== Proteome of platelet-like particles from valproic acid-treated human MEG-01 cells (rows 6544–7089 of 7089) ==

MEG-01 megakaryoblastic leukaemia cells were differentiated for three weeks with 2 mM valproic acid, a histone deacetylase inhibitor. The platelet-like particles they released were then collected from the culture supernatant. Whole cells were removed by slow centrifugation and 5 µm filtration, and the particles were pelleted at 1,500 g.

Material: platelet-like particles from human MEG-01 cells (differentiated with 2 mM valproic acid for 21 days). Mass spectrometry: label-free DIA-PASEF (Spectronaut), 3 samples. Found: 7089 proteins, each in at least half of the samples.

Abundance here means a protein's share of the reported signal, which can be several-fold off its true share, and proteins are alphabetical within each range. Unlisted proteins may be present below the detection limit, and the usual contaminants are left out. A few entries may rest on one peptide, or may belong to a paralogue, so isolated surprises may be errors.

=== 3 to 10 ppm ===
ADGRG1 (Adhesion G-protein coupled receptor G1); AHCYL2 (Adenosylhomocysteinase 3); AKT3 (RAC-gamma serine/threonine-protein kinase); ALG13 (UDP-N-acetylglucosamine transferase subunit ALG13); AMY1B/AMY1C/AMY1A/… (Alpha-amylase 1B); ANKRD49 (Ankyrin repeat domain-containing protein 49); ANO8 (Anoctamin-8); AP4B1 (AP-4 complex subunit beta-1); AP5B1 (AP-5 complex subunit beta-1); AP5Z1 (AP-5 complex subunit zeta-1); AQP1 (Aquaporin-1); ARHGAP26 (Rho GTPase-activating protein 26); ARHGEF11 (Rho guanine nucleotide exchange factor 11); ARK2N (Protein ARK2N); ASB7 (Ankyrin repeat and SOCS box protein 7); ATP8A2 (Phospholipid-transporting ATPase IB); BAG4 (BAG family molecular chaperone regulator 4); BAZ1A (Bromodomain adjacent to zinc finger domain protein 1A); BLOC1S3 (Biogenesis of lysosome-related organelles complex 1 subunit 3); BMPR2 (Bone morphogenetic protein receptor type-2); BRWD1 (Bromodomain and WD repeat-containing protein 1); C1orf21 (Uncharacterized protein C1orf21); CASTOR1 (Cytosolic arginine sensor for mTORC1 subunit 1).
CBX4 (E3 SUMO-protein ligase CBX4); CCDC186 (Coiled-coil domain-containing protein 186); CDC42EP2 (Cdc42 effector protein 2); CDH1 (Cadherin-1); CDKN1A (Cyclin-dependent kinase inhibitor 1); CEP120 (Centrosomal protein of 120 kDa); CEP55 (Centrosomal protein of 55 kDa); CES3 (Carboxylesterase 3); CHCHD5 (Coiled-coil-helix-coiled-coil-helix domain-containing protein 5); CLCN5 (H(+)/Cl(-) exchange transporter 5); CNTNAP1 (Contactin-associated protein 1); COA4 (Cytochrome c oxidase assembly factor 4 homolog, mitochondrial); CRACR2A (EF-hand calcium-binding domain-containing protein 4B); CRIM1 (Cysteine-rich motor neuron 1 protein); CSF2RB (Cytokine receptor common subunit beta); CXXC1 (CXXC-type zinc finger protein 1); DCAF10 (DDB1- and CUL4-associated factor 10); DCUN1D4 (DCN1-like protein 4); DDX19B (ATP-dependent RNA helicase DDX19B); DECR2 (Peroxisomal 2,4-dienoyl-CoA reductase [(3E)-enoyl-CoA-producing]); DIS3L (DIS3-like exonuclease 1); DPP10 (Inactive dipeptidyl peptidase 10); DPP8 (Dipeptidyl peptidase 8).
EIF2D (Eukaryotic translation initiation factor 2D); ERCC1 (DNA excision repair protein ERCC-1); ERCC6L (DNA excision repair protein ERCC-6-like); EZH2 (Histone-lysine N-methyltransferase EZH2); FAM117B (Protein FAM117B); FAM210B (Protein FAM210B, mitochondrial); FAM78A (Protein FAM78A); FCER1A (High affinity immunoglobulin epsilon receptor subunit alpha); FURIN (Furin); GBA2 (Non-lysosomal glucosylceramidase); GCHFR (GTP cyclohydrolase 1 feedback regulatory protein); GSE1 (Genetic suppressor element 1); GTF2E2 (Transcription initiation factor IIE subunit beta); GUCY1A1 (Guanylate cyclase soluble subunit alpha-1); H2AC20/H2AC18 (Histone H2A type 2-C); HACE1 (E3 ubiquitin-protein ligase HACE1); HAUS7 (HAUS augmin-like complex subunit 7); HLA-F (HLA class I histocompatibility antigen, alpha chain F); HLTF (Helicase-like transcription factor); HUS1 (Checkpoint protein HUS1); IBTK (Inhibitor of Bruton tyrosine kinase); IFT46 (Intraflagellar transport protein 46 homolog); IFT70A/IFT70B (Intraflagellar transport protein 70A).
IGSF3 (Immunoglobulin superfamily member 3); IL1B (Interleukin-1 beta); INTS8 (Integrator complex subunit 8); ITFG2 (KICSTOR complex protein ITFG2); ITPRIPL1 (Inositol 1,4,5-trisphosphate receptor-interacting protein-like 1); KCMF1 (E3 ubiquitin-protein ligase KCMF1); KDM4B (Lysine-specific demethylase 4B); KEL (Kell blood group glycoprotein); KHNYN (Protein KHNYN); KIAA1191 (Putative monooxygenase p33MONOX); KIF20A (Kinesin-like protein KIF20A); KIF3A (Kinesin-like protein KIF3A); KLKB1 (Plasma kallikrein); KNTC1 (Kinetochore-associated protein 1); KRT8 (Keratin, type II cytoskeletal 8); LAMA2 (Laminin subunit alpha-2); LIAS (Lipoyl synthase, mitochondrial); LIG1 (DNA ligase 1); LRIF1 (Ligand-dependent nuclear receptor-interacting factor 1); LRP12 (Low-density lipoprotein receptor-related protein 12); MAFG (Transcription factor MafG); MAGI1 (Membrane-associated guanylate kinase, WW and PDZ domain-containing protein 1); MAGI3 (Membrane-associated guanylate kinase, WW and PDZ domain-containing protein 3).
MAP3K15 (Mitogen-activated protein kinase kinase kinase 15); MAP3K6 (Mitogen-activated protein kinase kinase kinase 6); MAPK12 (Mitogen-activated protein kinase 12); MED19 (Mediator of RNA polymerase II transcription subunit 19); MELK (Maternal embryonic leucine zipper kinase); MILR1 (Allergin-1); MPP2 (MAGUK p55 subfamily member 2); MRTFA (Myocardin-related transcription factor A); NBEA (Neurobeachin); NFAT5 (Nuclear factor of activated T-cells 5); NOCT (Nocturnin); NPRL2 (GATOR1 complex protein NPRL2); NT5C3B (7-methylguanosine phosphate-specific 5'-nucleotidase); NUDCD3 (NudC domain-containing protein 3); NUP42 (Nucleoporin NUP42); OIT3 (Oncoprotein-induced transcript 3 protein); OPLAH (5-oxoprolinase); P2RX1 (P2X purinoceptor 1); PCNX3 (Pecanex-like protein 3); PDE3A (cGMP-inhibited 3',5'-cyclic phosphodiesterase 3A); PHRF1 (PHD and RING finger domain-containing protein 1); PIGX (GPI alpha-1,4-mannosyltransferase I, stabilizing subunit); PIK3CD (Phosphatidylinositol 4,5-bisphosphate 3-kinase catalytic subunit delta isoform).
PITPNM2 (Membrane-associated phosphatidylinositol transfer protein 2); PLA2G12A (Group XIIA secretory phospholipase A2); PMS1 (PMS1 protein homolog 1); POLD2 (DNA polymerase delta subunit 2); POT1 (Protection of telomeres protein 1); PRAME (Melanoma antigen preferentially expressed in tumors); PRCC (Proline-rich protein PRCC); PTPRJ (Receptor-type tyrosine-protein phosphatase eta); RASAL2 (Ras GTPase-activating protein nGAP); RASGEF1C (Ras-GEF domain-containing family member 1C); RC3H1 (Roquin-1); RCOR2 (REST corepressor 2); RFFL (E3 ubiquitin-protein ligase rififylin); RFX2 (DNA-binding protein RFX2); RINL (Ras and Rab interactor-like protein); RNASEH1 (Ribonuclease H1); RNF167 (E3 ubiquitin-protein ligase RNF167); RNF5 (E3 ubiquitin-protein ligase RNF5); ROR2 (Tyrosine-protein kinase transmembrane receptor ROR2); RPAP2 (Putative RNA polymerase II subunit B1 CTD phosphatase RPAP2); RSAD1 (Radical S-adenosyl methionine domain-containing protein 1, mitochondrial); RTF1 (RNA polymerase-associated protein RTF1 homolog); RTTN (Rotatin).
RXRB (Retinoic acid receptor RXR-beta); RYR3 (Ryanodine receptor 3); S100A14 (Protein S100-A14); SAMD14 (Sterile alpha motif domain-containing protein 14); SAP130 (Histone deacetylase complex subunit SAP130); SATB1 (DNA-binding protein SATB1); SCAF11 (Protein SCAF11); SCGB1A1 (Uteroglobin); SCYL3 (Protein-associating with the carboxyl-terminal domain of ezrin); SHARPIN (Sharpin); SHROOM4 (Protein Shroom4); SLAIN1 (SLAIN motif-containing protein 1); SLC1A4 (Neutral amino acid transporter A); SLC35F2 (Solute carrier family 35 member F2); SLC9A9 (Sodium/hydrogen exchanger 9); SMAP (Small acidic protein); SMR3B (Submaxillary gland androgen-regulated protein 3B); SORBS3 (Vinexin); SPECC1 (Cytospin-B); SPINT1 (Kunitz-type protease inhibitor 1); SRGAP1 (SLIT-ROBO Rho GTPase-activating protein 1); SRR (Serine racemase); SSX6P (Putative protein SSX6).
STIL (SCL-interrupting locus protein); SV2A (Synaptic vesicle glycoprotein 2A); TAF6 (Transcription initiation factor TFIID subunit 6); TAPBPL (Tapasin-related protein); TBC1D8B (TBC1 domain family member 8B); TENT2 (Poly(A) RNA polymerase GLD2); TFEB (Transcription factor EB); THADA (tRNA (32-2'-O)-methyltransferase regulator THADA); TIMM10B (Mitochondrial import inner membrane translocase subunit Tim10 B); TMEM115 (Transmembrane protein 115); TMEM138 (Transmembrane protein 138); TMEM168 (Transmembrane protein 168); TMEM169 (Transmembrane protein 169); TMUB2 (Transmembrane and ubiquitin-like domain-containing protein 2); TNK2 (Activated CDC42 kinase 1); TNRC6B (Trinucleotide repeat-containing gene 6B protein); TOP1MT (DNA topoisomerase I, mitochondrial); TOPBP1 (DNA topoisomerase 2-binding protein 1); TPK1 (Thiamine pyrophosphokinase 1); TRANK1 (TPR and ankyrin repeat-containing protein 1); TRAPPC10 (Trafficking protein particle complex subunit 10); TRIM16/TRIM16L (Tripartite motif-containing protein 16); TSPAN31 (Tetraspanin-31).
TSPAN33 (Tetraspanin-33); TTK (Dual specificity protein kinase TTK); UBAC2 (Ubiquitin-associated domain-containing protein 2); UBAP1 (Ubiquitin-associated protein 1); UBR7 (Putative E3 ubiquitin-protein ligase UBR7); USP30 (Ubiquitin carboxyl-terminal hydrolase 30); USP33 (Ubiquitin carboxyl-terminal hydrolase 33); VANGL1 (Vang-like protein 1); VTI1A (Vesicle transport through interaction with t-SNAREs homolog 1A); WDCP (WD repeat and coiled-coil-containing protein); WDR62 (WD repeat-containing protein 62); ZCRB1 (Zinc finger CCHC-type and RNA-binding motif-containing protein 1); ZDHHC12 (Palmitoyltransferase ZDHHC12); ZDHHC20 (Palmitoyltransferase ZDHHC20); ZDHHC5 (Palmitoyltransferase ZDHHC5); ZNF479 (Zinc finger protein 479); ZNHIT6 (Box C/D snoRNA protein 1); ZYG11B (Protein zyg-11 homolog B).

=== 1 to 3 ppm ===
ABCC12 (ATP-binding cassette sub-family C member 12); ABCG1 (ATP-binding cassette sub-family G member 1); ABRACL (Costars family protein ABRACL); ACAD10 (Acyl-CoA dehydrogenase family member 10); ACP3 (Prostatic acid phosphatase); ACTR8 (Actin-related protein 8); ADAMTS13 (A disintegrin and metalloproteinase with thrombospondin motifs 13); ADIPOR1 (Adiponectin receptor protein 1); ADPRH (ADP-ribosylhydrolase ARH1); AGAP5 (Arf-GAP with GTPase, ANK repeat and PH domain-containing protein 5); AIF1L (Allograft inflammatory factor 1-like); ANKIB1 (Ankyrin repeat and IBR domain-containing protein 1); ANKRD16 (Ankyrin repeat domain-containing protein 16); AP4E1 (AP-4 complex subunit epsilon-1); ARHGAP12 (Rho GTPase-activating protein 12); ARHGAP29 (Rho GTPase-activating protein 29); ARHGAP9 (Rho GTPase-activating protein 9); ARID3A (AT-rich interactive domain-containing protein 3A); ARID4B (AT-rich interactive domain-containing protein 4B); ARL13B (ADP-ribosylation factor-like protein 13B); ARL4A (ADP-ribosylation factor-like protein 4A); ASAP2 (Arf-GAP with SH3 domain, ANK repeat and PH domain-containing protein 2); ASB3 (Ankyrin repeat and SOCS box protein 3); ASB9 (Ankyrin repeat and SOCS box protein 9); ASRGL1 (Isoaspartyl peptidase/L-asparaginase); BATF3 (Basic leucine zipper transcriptional factor ATF-like 3); BICDL2 (BICD family-like cargo adapter 2); BLOC1S1 (Biogenesis of lysosome-related organelles complex 1 subunit 1); BLOC1S6 (Biogenesis of lysosome-related organelles complex 1 subunit 6).
BTN2A1 (Butyrophilin subfamily 2 member A1); BUB1 (Mitotic checkpoint serine/threonine-protein kinase BUB1); BUB1B (Mitotic checkpoint serine/threonine-protein kinase BUB1 beta); C3AR1 (C3a anaphylatoxin chemotactic receptor); C6orf136 (Uncharacterized protein C6orf136); C6orf89 (Bombesin receptor-activated protein C6orf89); CACNB3 (Voltage-dependent L-type calcium channel subunit beta-3); CARD6 (Caspase recruitment domain-containing protein 6); CASC3 (Protein CASC3); CCDC61 (Centrosomal protein CCDC61); CCDC69 (Coiled-coil domain-containing protein 69); CD320 (CD320 antigen); CDC42SE2 (CDC42 small effector protein 2); CDK18 (Cyclin-dependent kinase 18); CDR2 (Cerebellar degeneration-related protein 2); CEACAM1 (Cell adhesion molecule CEACAM1); CENPO (Centromere protein O); CEP135 (Centrosomal protein of 135 kDa); CEP95 (Centrosomal protein of 95 kDa); CERS4 (Ceramide synthase 4); CIAO3 (Cytosolic iron-sulfur assembly component 3); CKS1B (Cyclin-dependent kinases regulatory subunit 1); COG7 (Conserved oligomeric Golgi complex subunit 7); COL21A1 (Collagen alpha-1(XXI) chain); COPS7A (COP9 signalosome complex subunit 7a); COPZ2 (Coatomer subunit zeta-2); CPTP (Ceramide-1-phosphate transfer protein); CRYL1 (Lambda-crystallin homolog); CSF2RA (Granulocyte-macrophage colony-stimulating factor receptor subunit alpha).
CST4 (Cystatin-S); CTSF (Cathepsin F); CUL7 (Cullin-7); CUSTOS (Protein CUSTOS); CUX1 (Homeobox protein cut-like 1); CYB5D2 (Neuferricin); CYTH3 (Cytohesin-3); DCP1B (mRNA-decapping enzyme 1B); DDX51 (ATP-dependent RNA helicase DDX51); DDX60L (Probable ATP-dependent RNA helicase DDX60-like); DEF8 (Differentially expressed in FDCP 8 homolog); DES (Desmin); DESI1 (Desumoylating isopeptidase 1); DLG5 (Disks large homolog 5); DMD (Dystrophin); DNAH17 (Dynein axonemal heavy chain 17); DNAJC12 (DnaJ homolog subfamily C member 12); DOLK (Dolichol kinase); DPH3 (Diphthamide biosynthesis protein 3); DSCC1 (Sister chromatid cohesion protein DCC1); DTNBP1 (Dysbindin); DYNLL2 (Dynein light chain 2, cytoplasmic); E2F4 (Transcription factor E2F4); EDIL3 (EGF-like repeat and discoidin I-like domain-containing protein 3); EFNB1 (Ephrin-B1); EP400 (E1A-binding protein p400); EPHX4 (Epoxide hydrolase 4); ESRRB (Steroid hormone receptor ERR2); FADS3 (Fatty acid desaturase 3).
FAM120C (Constitutive coactivator of PPAR-gamma-like protein 2); FAM193A (Protein FAM193A); FBLN2 (Fibulin-2); FCSK (L-fucose kinase); FHIP2B (FHF complex subunit HOOK-interacting protein 2B); FOXO1 (Forkhead box protein O1); FOXO3 (Forkhead box protein O3); GAP43 (Neuromodulin); GARRE1 (Granule associated Rac and RHOG effector protein 1); GATA1 (Erythroid transcription factor); GGT1 (Glutathione hydrolase 1 proenzyme); GLRX2 (Glutaredoxin-2, mitochondrial); GLYATL2 (Glycine N-acyltransferase-like protein 2); GON7 (EKC/KEOPS complex subunit GON7); GPATCH1 (G patch domain-containing protein 1); GPRIN3 (G protein-regulated inducer of neurite outgrowth 3); GRAMD4 (GRAM domain-containing protein 4); H3C15 (Histone H3.2); HDAC5 (Histone deacetylase 5); HEXD (Hexosaminidase D); HIVEP2 (Transcription factor HIVEP2); HLA-DMB (HLA class II histocompatibility antigen, DM beta chain); HPS5 (BLOC-2 complex member HPS5); IFI44L (Interferon-induced protein 44-like); IFRD1 (Interferon-related developmental regulator 1); IFT81 (Intraflagellar transport protein 81 homolog); IGF2 (Insulin-like growth factor 2); IQGAP3 (Ras GTPase-activating-like protein IQGAP3); IQSEC1 (IQ motif and SEC7 domain-containing protein 1).
IRAG2 (Inositol 1,4,5-triphosphate receptor associated 2); IRF5 (Interferon regulatory factor 5); ITGB2 (Integrin beta-2); ITGB7 (Integrin beta-7); JAG2 (Protein jagged-2); KCT2 (Keratinocyte-associated transmembrane protein 2); KDM8 (Bifunctional peptidase and arginyl-hydroxylase JMJD5); KHDC4 (KH homology domain-containing protein 4); KIF13A (Kinesin-like protein KIF13A); KIF1C (Kinesin-like protein KIF1C); KIF3C (Kinesin-like protein KIF3C); KLHL24 (Kelch-like protein 24); KLHL26 (Kelch-like protein 26); KLHL42 (Kelch-like protein 42); KPNA5 (Importin subunit alpha-6); KXD1 (KxDL motif-containing protein 1); LARP1B (La-related protein 1B); LDLR (Low-density lipoprotein receptor); LGALS12 (Galectin-12); LIMD2 (LIM domain-containing protein 2); LIN28B (Protein lin-28 homolog B); LIN54 (Protein lin-54 homolog); LRRC14 (Leucine-rich repeat-containing protein 14); LRRC42 (Leucine-rich repeat-containing protein 42); LYRM9 (LYR motif-containing protein 9); MACC1 (Metastasis-associated in colon cancer protein 1); MACROD2 (ADP-ribose glycohydrolase MACROD2); MANBA (Beta-mannosidase); MBNL3 (Muscleblind-like protein 3).
MCF2L (Guanine nucleotide exchange factor DBS); MED31 (Mediator of RNA polymerase II transcription subunit 31); MELTF (Melanotransferrin); MFNG (Beta-1,3-N-acetylglucosaminyltransferase manic fringe); MFSD11 (UNC93-like protein MFSD11); MGAT4C (Alpha-1,3-mannosyl-glycoprotein 4-beta-N-acetylglucosaminyltransferase C); MGAT5 (Alpha-1,6-mannosylglycoprotein 6-beta-N-acetylglucosaminyltransferase A); MIB2 (E3 ubiquitin-protein ligase MIB2); MICALL1 (MICAL-like protein 1); MIIP (Migration and invasion-inhibitory protein); MINDY4 (Probable ubiquitin carboxyl-terminal hydrolase MINDY-4); MLH1 (DNA mismatch repair protein Mlh1); MLXIP (MLX-interacting protein); MMP2 (72 kDa type IV collagenase); MREG (Melanoregulin); MRNIP (MRN complex-interacting protein); MT1F (Metallothionein-1F); MVB12B (Multivesicular body subunit 12B); MYO10 (Unconventional myosin-X); NCAPD3 (Condensin-2 complex subunit D3); NCF2 (Neutrophil cytosol factor 2); NDE1 (Nuclear distribution protein nudE homolog 1); NDEL1 (Nuclear distribution protein nudE-like 1); NEK1 (Serine/threonine-protein kinase Nek1); NIPA2 (Magnesium transporter NIPA2); NLRP2 (NACHT, LRR and PYD domains-containing protein 2); NMRAL1 (NmrA-like family domain-containing protein 1); NOL8 (Nucleolar protein 8); NOS1AP (Carboxyl-terminal PDZ ligand of neuronal nitric oxide synthase protein).
NPY1R (Neuropeptide Y receptor type 1); NRDE2 (Nuclear exosome regulator NRDE2); NUDT12 (NAD-capped RNA hydrolase NUDT12); NUSAP1 (Nucleolar and spindle-associated protein 1); OLFM1 (Noelin); OTUD3 (OTU domain-containing protein 3); OTUD7B (OTU domain-containing protein 7B); PBX1 (Pre-B-cell leukemia transcription factor 1); PCF11 (Pre-mRNA cleavage complex 2 protein Pcf11); PCSK1N (ProSAAS); PDLIM2 (PDZ and LIM domain protein 2); PDZK1IP1 (PDZK1-interacting protein 1); PEAR1 (Platelet endothelial aggregation receptor 1); PEX12 (Peroxisome assembly protein 12); PEX19 (Peroxisomal biogenesis factor 19); PHF10 (PHD finger protein 10); PHF12 (PHD finger protein 12); PJA2 (E3 ubiquitin-protein ligase Praja-2); PLCD3 (1-phosphatidylinositol 4,5-bisphosphate phosphodiesterase delta-3); PLD1 (Phospholipase D1); PLEKHA2 (Pleckstrin homology domain-containing family A member 2); PLEKHG4 (Puratrophin-1); PLEKHM1 (Pleckstrin homology domain-containing family M member 1); PLXNC1 (Plexin-C1); PLXND1 (Plexin-D1); PNPLA4 (Patatin-like phospholipase domain-containing protein 4); POGLUT3 (Protein O-glucosyltransferase 3); POLA1 (DNA polymerase alpha catalytic subunit); POLR2L (DNA-directed RNA polymerases I, II, and III subunit RPABC5).
PPM1K (Protein phosphatase Mn(2+)-dependent 1K); PPP1R37 (Protein phosphatase 1 regulatory subunit 37); PRDM10 (PR domain zinc finger protein 10); PRR9 (Proline-rich protein 9); PRXL2C (Peroxiredoxin-like 2C); PSMG4 (Proteasome assembly chaperone 4); PTOV1 (Prostate tumor-overexpressed gene 1 protein); PTPN13 (Tyrosine-protein phosphatase non-receptor type 13); PTPN18 (Tyrosine-protein phosphatase non-receptor type 18); PTPRK (Receptor-type tyrosine-protein phosphatase kappa); PXMP2 (Peroxisomal membrane protein 2); R3HDM1 (R3H domain-containing protein 1); RAB28 (Ras-related protein Rab-28); RAB3IP (Rab-3A-interacting protein); RAB44 (Ras-related protein Rab-44); RAD1 (Cell cycle checkpoint protein RAD1); RGS17 (Regulator of G-protein signaling 17); RIN3 (Ras and Rab interactor 3); RIOX1 (Ribosomal oxygenase 1); RNF31 (E3 ubiquitin-protein ligase RNF31); ROBO1 (Roundabout homolog 1); ROBO2 (Roundabout homolog 2); ROR1 (Inactive tyrosine-protein kinase transmembrane receptor ROR1); RP9 (Retinitis pigmentosa 9 protein); RPRD2 (Regulation of nuclear pre-mRNA domain-containing protein 2); RSPRY1 (RING finger and SPRY domain-containing protein 1); RSRC2 (Arginine/serine-rich coiled-coil protein 2); RXRA (Retinoic acid receptor RXR-alpha); SAAL1 (Protein SAAL1).
SCUBE1 (Signal peptide, CUB and EGF-like domain-containing protein 1); SEC14L1 (SEC14-like protein 1); SELPLG (P-selectin glycoprotein ligand 1); SENP2 (Sentrin-specific protease 2); SEPTIN4 (Septin-4); SERPINA10 (Protein Z-dependent protease inhibitor); SETD2 (Histone-lysine N-methyltransferase SETD2); SIMC1 (SUMO-interacting motif-containing protein 1); SKA3 (Spindle and kinetochore-associated protein 3); SLC20A2 (Sodium-dependent phosphate transporter 2); SLC45A4 (Solute carrier family 45 member 4); SLC66A2 (Solute carrier family 66 member 2); SLC6A6 (Sodium- and chloride-dependent taurine transporter); SLC6A9 (Sodium- and chloride-dependent glycine transporter 1); SMARCD1 (SWI/SNF-related matrix-associated actin-dependent regulator of chromatin subfamily D member 1); SMC5 (Structural maintenance of chromosomes protein 5); SMIM8 (Small integral membrane protein 8); SNPH (Syntaphilin); SNX24 (Sorting nexin-24); SPANXN4 (Sperm protein associated with the nucleus on the X chromosome N4); SPEN (Msx2-interacting protein); SPTBN2 (Spectrin beta chain, non-erythrocytic 2); SREBF2 (Sterol regulatory element-binding protein 2); SS18 (Protein SSXT); SS18L1 (Calcium-responsive transactivator); SSBP3 (Single-stranded DNA-binding protein 3); SSNA1 (Microtubule nucleation factor SSNA1); STAR (Steroidogenic acute regulatory protein, mitochondrial); STMN2 (Stathmin-2).
STXBP4 (Syntaxin-binding protein 4); SUCO (SUN domain-containing ossification factor); SUDS3 (Sin3 histone deacetylase corepressor complex component SDS3); SULT1C2 (Sulfotransferase 1C2); SULT1C4 (Sulfotransferase 1C4); TAF5 (Transcription initiation factor TFIID subunit 5); TBC1D10C (Carabin); TBC1D14 (TBC1 domain family member 14); TBC1D25 (TBC1 domain family member 25); TBC1D9 (TBC1 domain family member 9); TBCC (Tubulin-specific chaperone C); TCEAL1 (Transcription elongation factor A protein-like 1); TCEAL3 (Transcription elongation factor A protein-like 3); TEPSIN (AP-4 complex accessory subunit Tepsin); TERF2IP (Telomeric repeat-binding factor 2-interacting protein 1); TM2D1 (TM2 domain-containing protein 1); TM2D2 (TM2 domain-containing protein 2); TMEM108 (Transmembrane protein 108); TMEM181 (Transmembrane protein 181); TMF1 (TATA element modulatory factor); TMPRSS11B (Transmembrane protease serine 11B); TNFRSF10D (Tumor necrosis factor receptor superfamily member 10D); TNNC2 (Troponin C, skeletal muscle); TRAF3IP3 (TRAF3-interacting JNK-activating modulator); TRIM14 (Tripartite motif-containing protein 14); TRIM37 (E3 ubiquitin-protein ligase TRIM37); TRIM65 (E3 ubiquitin-protein ligase TRIM65); TTC3 (E3 ubiquitin-protein ligase TTC3); TUBGCP5 (Gamma-tubulin complex component 5).
UBL7 (Ubiquitin-like protein 7); UBTD2 (Ubiquitin domain-containing protein 2); UGCG (Ceramide glucosyltransferase); UHRF2 (E3 ubiquitin-protein ligase UHRF2); USP11 (Ubiquitin carboxyl-terminal hydrolase 11); USP18 (Ubl carboxyl-terminal hydrolase 18); USP36 (Ubiquitin carboxyl-terminal hydrolase 36); USP40 (Ubiquitin carboxyl-terminal hydrolase 40); USP46 (Ubiquitin carboxyl-terminal hydrolase 46); VAMP3 (Vesicle-associated membrane protein 3); VPS13D (Intermembrane lipid transfer protein VPS13D); WASH6P (WAS protein family homolog 6); WASHC2C (WASH complex subunit 2C); WHR1 (Winged helix repair factor 1); XPC (DNA repair protein complementing XP-C cells); YEATS4 (YEATS domain-containing protein 4); ZBTB7A (Zinc finger and BTB domain-containing protein 7A); ZDHHC21 (Palmitoyltransferase ZDHHC21); ZGPAT (Zinc finger CCCH-type with G patch domain-containing protein); ZHX1 (Zinc fingers and homeoboxes protein 1); ZMYM2 (Zinc finger MYM-type protein 2); ZNF175 (Zinc finger protein 175); ZNF184 (Zinc finger protein 184); ZNF22 (Zinc finger protein 22); ZNF394 (Zinc finger protein 394); ZNF451 (E3 SUMO-protein ligase ZNF451); ZNF473 (Zinc finger protein 473); ZNF530 (Zinc finger protein 530); ZNF623 (Zinc finger protein 623).
ZNF654 (Zinc finger protein 654); ZSCAN18 (Zinc finger and SCAN domain-containing protein 18).

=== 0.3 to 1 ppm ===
AKAP11 (A-kinase anchor protein 11); ANK3 (Ankyrin-3); CDK5RAP2 (CDK5 regulatory subunit-associated protein 2); CIC (Protein capicua homolog); DVL3 (Segment polarity protein dishevelled homolog DVL-3); DXO (Decapping and exoribonuclease protein); ESRRA (Steroid hormone receptor ERR1); FBXO46 (F-box only protein 46); GINS1 (DNA replication complex GINS protein PSF1); GRIN2D (Glutamate receptor ionotropic, NMDA 2D); MAGED1 (Melanoma-associated antigen D1); MED20 (Mediator of RNA polymerase II transcription subunit 20); MSI1 (RNA-binding protein Musashi homolog 1); NOS2 (Nitric oxide synthase, inducible); NXN (Nucleoredoxin); OTUD5 (OTU domain-containing protein 5); SGF29 (SAGA-associated factor 29); SSH1 (Protein phosphatase Slingshot homolog 1); TONSL (Tonsoku-like protein); YAF2 (YY1-associated factor 2); YJU2B (Probable splicing factor YJU2B); ZG16B (Pancreatic adenocarcinoma up-regulated factor); ZNF667 (Zinc finger protein 667).